Pik3ap1 – Phosphoinositide 3-kinase adapter protein 1 in Mus musculus

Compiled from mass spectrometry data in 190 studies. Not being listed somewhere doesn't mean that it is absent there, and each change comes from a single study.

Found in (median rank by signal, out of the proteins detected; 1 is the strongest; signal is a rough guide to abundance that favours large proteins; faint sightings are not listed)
- BV-2 cells  #540 of 6100 (2 studies, 540 to 550)
- B cells  #730 of 6000 (3 studies, 610 to 1100)
- spleen B cells  #780 of 5900 (2 studies)
- bone marrow pro/pre-B cells  #710 of 4200 (1 study)
- γδT17 cells  #890 of 6100 (1 study)
- activated B cells  #1100 of 7800 (2 studies, 900 to 1300)
- dorsal root ganglion macrophages  #560 of 1900 (1 study)
- femur  #1100 of 6200 (1 study)
- bone marrow-derived macrophages  #1000 of 5600 (10 studies, middle half 730 to 1200)
- forearm bone  #1100 of 6400 (1 study)
- immortalized bone marrow-derived macrophages  #960 of 4400 (5 studies, 900 to 4000)
- pancreas  #1300 of 7400 (2 studies, 1200 to 1300)
- pelvis  #1200 of 6100 (1 study)
- marginal zone B cells  #1000 of 4900 (1 study)
- splenic marginal zone B cells  #1000 of 4900 (1 study)
- liver-recruited macrophages  #1000 of 4600 (1 study)
- leukemia stem cells  #1200 of 6100 (2 studies, 330 to 2100)
- AML12 cells  #1200 of 5800 (2 studies, 530 to 1900)
- RAW264.7 cells (Mus musculus with Streptococcus suis)  #960 of 2800 (1 study)
- calvaria  #1300 of 4600 (1 study)
- CD8+ T cells  #1600 of 6600 (4 studies, 390 to 4200)
- pre-B cells  #1100 of 3000 (2 studies, 720 to 1500)
- MutuDC cells  #1600 of 6400 (1 study)
- BMA3.1A7 cells  #1600 of 5500 (1 study)
- ovary  #2000 of 7900 (1 study)
- hematopoietic progenitor cells  #1800 of 6600 (1 study)
- cultured microglia  #1900 of 7000 (1 study)
- macrophages  #1700 of 5500 (2 studies, 1600 to 1800)
- spleen  #1800 of 6300 (10 studies, middle half 1600 to 2200)
- blood myeloid cells  #1800 of 6000 (1 study)
- alveolar macrophages  #1500 of 4000 (1 study)
- primary hepatocytes  #1700 of 4900 (2 studies, 1500 to 1900)
- reprogrammed hepatocytes  #1500 of 3800 (1 study)
- J774A.1 cells  #1900 of 5900 (1 study)
- visceral adipose tissue  #2300 of 8700 (1 study)
- lung neutrophils  #1600 of 4200 (1 study)
- cortical GFP-negative cells  #1700 of 4700 (1 study)
- hepatoma cells  #2400 of 8600 (1 study)
- Hepa 1-6 cells  #2200 of 7800 (1 study)
- Hoxb8-derived neutrophils  #1600 of 3900 (1 study)
- microglia  #2000 of 6100 (8 studies, middle half 1900 to 2700)
- subcutaneous adipose tissue  #2500 of 8700 (1 study)
- pancreatic epithelial cells  #2000 of 5400 (1 study)
- liver  #2000 of 5200 (68 studies, middle half 1700 to 2500)
- cytotoxic T cells  #2300 of 6700 (4 studies, 1600 to 3300)
- IMG microglial cells  #2500 of 7700 (2 studies, 2200 to 2800)
- RAW264.7 cells  #2100 of 5300 (3 studies, 2000 to 2700)
- Hoxb8-derived macrophages  #2100 of 5100 (2 studies, 2000 to 2100)
- spinal cord macrophages  #2700 of 8400 (1 study)
- hepatocytes  #2300 of 5800 (4 studies, 1800 to 2900)
- Th17 cells  #2400 of 6000 (1 study)
- natural killer cells  #2100 of 4600 (2 studies, 1300 to 2800)
- blood progenitor cells  #2800 of 8300 (1 study)
- osteoclasts  #1800 of 3400 (1 study)
- sublingual gland  #1900 of 3900 (1 study)
- T cells  #2700 of 7400 (1 study)
- immortalized macrophages  #1900 of 3400 (2 studies, 1000 to 2800)
- brown adipose tissue  #3000 of 7900 (1 study)
- preosteoclasts  #2500 of 5600 (1 study)
- submandibular gland  #2100 of 3900 (1 study)
- iKras PDAC cells  #2500 of 5100 (1 study)
- bone marrow neutrophils  #2300 of 4100 (2 studies, 1900 to 2700)
- peritoneal exudate cells  #2400 of 4700 (1 study)
- peritoneal mast cells  #2500 of 4700 (1 study)
- AML cells  #2900 of 5600 (1 study)
- Ba/F3 cells  #2900 of 5300 (2 studies, 2300 to 3400)
- gonadal white adipocytes  #3500 of 7600 (1 study)
- bone marrow  #3700 of 7600 (2 studies, 3200 to 4300)
- bone marrow inflammatory monocytes  #3600 of 6700 (1 study)
- brain  #3400 of 5900 (4 studies, 2500 to 6800)
- adipose tissue  #3600 of 6500 (1 study)
- epididymal white adipose tissue  #3700 of 6700 (2 studies, 3200 to 4200)
- lung  #4100 of 7400 (6 studies, 2800 to 5400)
- pancreatic cancer organoids  #3500 of 5100 (1 study)
- MH22a cells  #4000 of 6300 (1 study)
- N9 microglia  #4100 of 6300 (1 study)
- ileum  #4100 of 6100 (1 study)
- splenic red pulp macrophages  #4200 of 6400 (1 study)
- kidney  #5000 of 7900 (3 studies, 2500 to 6800)
- pancreatic cancer cells  #4900 of 7100 (1 study)
- Th2 cells  #5100 of 7200 (1 study)

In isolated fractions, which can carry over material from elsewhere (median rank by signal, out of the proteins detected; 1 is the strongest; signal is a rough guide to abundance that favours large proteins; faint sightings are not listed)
- bone marrow, cytoplasm  #1200 of 7300 (1 study)
- liver, extracellular matrix  #850 of 2800 (1 study)
- liver, nuclear extract  #1400 of 6500 (1 study)
- cerebral cortex, cytosol  #1800 of 8200 (1 study)
- hippocampus, cytosol  #1800 of 7800 (1 study)

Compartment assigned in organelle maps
- cytoplasm  liver

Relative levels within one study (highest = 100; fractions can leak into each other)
- liver 100, kidney 22, brain 14
- spleen 100, lung 32
- cultured microglia 100, microglia 42, BV-2 cells 4
- liver 100, brain 24, kidney 22
- liver 100, spleen 58, bone marrow 46, subcutaneous white adipose tissue 43, down to lung 34

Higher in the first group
- TLR9 ligand added vs none, in wild-type B cells stimulated with anti-IgM and anti-CD40, in splenic CD23+ B cells from mice, purified and stimulated in vitro: 1.3× (n=4)
- TLR9 ligand added vs none, in Rock1 knockout B cells stimulated with anti-IgM and anti-CD40, in splenic CD23+ B cells from mice, purified and stimulated in vitro: 1.4× (n=4)
- LPS vs untreated, in bone marrow-derived macrophages of C57BL/6 mice differentiated in culture with CSF1: 1.7× (n=3)
- LPS (10 ng/ml, 24 h) vs untreated, in bone marrow-derived macrophages differentiated in vitro with M-CSF from C57BL/6J mice: 1.6× (n=4)
- PGN4.9 nanoadjuvant vs no nanoadjuvant, in IL-4-polarised macrophages, in bone marrow-derived macrophages from C57BL/6 mice differentiated in culture with M-CSF: 2× (n=3)
- Candida albicans infection (5 days) vs PBS injection, in flow-sorted bone marrow neutrophils of adult mice: 2× (n=3)
- DSS colitis day 10 vs healthy, in decellularized extracellular matrix of colon from mice: 3× (n=5)
- day 4 neutrophils vs day 0 progenitors, control cells, in neutrophils differentiated from mouse Hoxb8 cells for 4 days vs mouse Hoxb8 cell-derived progenitors, before differentiation: 5.2× (n=3)
- LPS (24 h) vs untreated, in wild type cells, in immortalized adult-derived mouse microglial (IMG) cells: 2.3× (n=3)
- LPS (24 h) vs untreated, in Kdm5b knockout cells, in immortalized adult-derived mouse microglial (IMG) cells: 2.5× (n=3)
- Pam3CSK4 (100 ng/mL, 6 h) vs untreated, in immortalized bone-marrow-derived macrophages from mice: 2.4× (n=3)
- extracellular Kdo2-lipid A (1 ng/mL, 24 h) vs untreated, in immortalized bone-marrow-derived macrophages from mice: 1.7× (n=3)
- Pam3CSK4 priming then transfected Kdo2-lipid A vs untreated, in immortalized bone-marrow-derived macrophages from mice: 2.1× (n=3)
- Pam3CSK4 priming then transfected lipid IVa vs untreated, in immortalized bone-marrow-derived macrophages from mice: 2.1× (n=3)
- LPS (6 h) vs untreated, in immortalized mouse macrophages (wild type): 2.2× (n=3)
- LPS (24 h) vs untreated, in immortalized mouse macrophages (wild type): 5.4× (n=3)
- LPS (6 h) vs untreated, in MARCKS knockout cells, in immortalized mouse macrophages with CRISPR MARCKS knockout: 1.6× (n=3)
- LPS (24 h) vs untreated, in MARCKS knockout cells, in immortalized mouse macrophages with CRISPR MARCKS knockout: 4.8× (n=3)
- liver-specific Uox knockout vs control, in kidney of mice with hepatocyte-specific Uox deletion and control mice: 1.6× (n=6)
- hepatocyte-specific HyD-LIR-Venus expression (Alb-Cre) vs HyD-LIR flox/flox control without Cre, in livers of 5-week-old HyD-LIR flox/flox mice: 2×
- CCl4 vs olive oil control, in liver of male C57BL/6 mice: 1.3× (n=3)
- hepatocyte-specific Atg7 knockout vs control, in cytoplasmic fraction of livers from 3-month-old C57BL/6 mice: 3.3×
- hepatocyte Atg7 knockout with p62 S351A vs control, in cytoplasmic fraction of livers from 3-month-old C57BL/6 mice: 2.3×
- high-fat diet vs normal chow diet, in liver of mice: 1.5× (n=8)
- Neisseria OMVs (50 µg/mL, 24 h) vs PBS, in mouse macrophages in culture: 2.8× (n=3)
- LPS (100 ng/ml, 24 h) vs untrained, in macrophages differentiated in culture from mouse Hoxb8 progenitors with M-CSF: 2× (n=4)
- poly(I:C) (10 µg/ml, 24 h) vs untrained, in macrophages differentiated in culture from mouse Hoxb8 progenitors with M-CSF: 1.7× (n=4)
- CpG vs mock, in MutuDC dendritic cell line from mouse: 2.4× (n=3)
- 24 h 2D culture of primary hepatocytes vs whole liver, in primary hepatocytes isolated from liver of adult male C57BL/6NTac mice and 2D-cultured vs liver of adult male C57BL/6NTac mice: 2.1× (n=8)
- IFN-γ and LPS (24 h) vs untreated, in mouse RAW264.7 macrophage cell line: 2.8× (n=3, technical repeats)
- IFN-γ activation vs resting, in phagosomes isolated from RAW264.7 mouse macrophages: 2× (n=3)
- LPS vs untreated, in ROSA control knockout cells, in RAW264.7-Dox-Cas9 mouse macrophage cells with Cas9 induced by doxycycline: 1.6× (n=3)
- Pkp2 conditional knockout vs control, in right ventricle of mice: 1.8× (n=5)
- 4 weeks vs 1 week of age, in spleen of C57BL/6J mice: 3× (n=10)

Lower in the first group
- anti-CD40 + IL-4 (40 h) vs naive, in B cells purified from lymph nodes of adult C57BL/6 mice: 1.7× (n=3)
- anti-IgM (40 h) vs naive, in B cells purified from lymph nodes of adult C57BL/6 mice: 1.6× (n=3)
- anti-IgM + anti-CD40 (40 h) vs naive, in B cells purified from lymph nodes of adult C57BL/6 mice: 1.9× (n=3)
- anti-IgM + anti-CD40 + IL-4 (40 h) vs naive, in B cells purified from lymph nodes of adult C57BL/6 mice: 1.8× (n=3)
- anti-IgM + IL-4 (40 h) vs naive, in B cells purified from lymph nodes of adult C57BL/6 mice: 2× (n=3)
- leukemia with heterozygous mutant IL7R vs control pro/pre-B cells, in sorted CD45-intermediate B220-intermediate IgM-negative pro- and pre-B cell precursors from bone marrow of mice: 2.2× (n=3)
- CD3/CD28 activation for 24 h vs non-stimulated, empty vector, in primary CD4+ T cells from mice transduced with an empty vector: 2.2× (n=4)
- CD3/CD28 activation for 48 h vs non-stimulated, empty vector, in primary CD4+ T cells from mice transduced with an empty vector: 2.4× (n=4)
- 6-AN/Cys@ZIF-8 (24 h) vs untreated, in mouse Hepa1-6 hepatoma cells: 1.7× (n=4)
- extracellular lipid IVa vs extracellular Kdo2-lipid A (1 ng/mL, 24 h), in immortalized bone-marrow-derived macrophages from mice: 1.5× (n=3)
- NPLC0393 vs no NPLC0393, both with CCl4, in liver of male C57BL/6 mice: 1.4× (n=3)
- p62 T352A knock-in vs p62 wild type, both with hepatocyte Atg7 knockout, in cytoplasmic fraction of livers from 3-month-old C57BL/6 mice: 2.5×
- IgE and IL-4 vs untreated, in cultured primary mouse mast cells: 1.8× (n=4)
- APP NL-G-F knock-in vs wild type, 6 months old, in CD11b-positive microglia isolated from cerebrum of mice: 1.8× (n=3)
- APP NL-G-F knock-in vs wild type, 12 months old, in CD11b-positive microglia isolated from cerebrum of mice: 3.7× (n=3)
- cerulein-induced acute pancreatitis vs sham, in pancreas of mice: 1.6× (n=6)
- cold (5 °C) vs thermoneutral (30 °C), 3 weeks, in subcutaneous white adipose tissue of male C57BL/6J mice: 1.9× (n=5)

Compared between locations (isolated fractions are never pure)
- kidney vs brain, in Mus musculus: 1.6× higher (n=2)
- kidney vs liver, ZT10, in Mus musculus nuclear extract: quantified only in Liver ZT10 (n=3)
- liver vs brain, in Mus musculus: 7.1× higher (n=2)
- liver vs brain, in Mus musculus: 4.1× higher (n=2)
- lung vs liver, ZT7, in Mus musculus nuclear extract: 5× lower (n=3)
- lung vs liver, ZT10, in Mus musculus nuclear extract: 6.4× lower (n=3)
- thymus vs spleen, in Mus musculus: quantified only in spleen (n=3)

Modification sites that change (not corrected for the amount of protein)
- T152 phosphorylation (Q9EQ32): long-acting glucagon analogue vs vehicle, chow diet, in liver of mice: 1.9× higher (n=4)
- Y570 phosphotyrosine (Q9EQ32): Fgfr2 lacking exon 18 vs full-length Fgfr2, in mouse NMuMG mammary epithelial cells stably expressing the indicated construct: 7.4× lower (n=3)